## MMP1615 – FeS_assembly_P domain-containing protein in Methanococcus maripaludis [Q6LWU1]

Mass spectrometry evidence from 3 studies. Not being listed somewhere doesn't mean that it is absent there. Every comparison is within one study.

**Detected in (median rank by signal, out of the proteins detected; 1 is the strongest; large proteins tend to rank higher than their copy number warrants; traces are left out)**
cultured cells (Methanococcus maripaludis with Desulfovibrio vulgaris) — no. 400 of 3000 (1 study)
cultured cells — no. 240 of 730 (3 studies, 180 to 310)

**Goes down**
HR2 coculture sample 1000 vs ancestral coculture [syntrophic coculture of Methanococcus maripaludis and Desulfovibrio vulgaris]: 1.6x (n=5)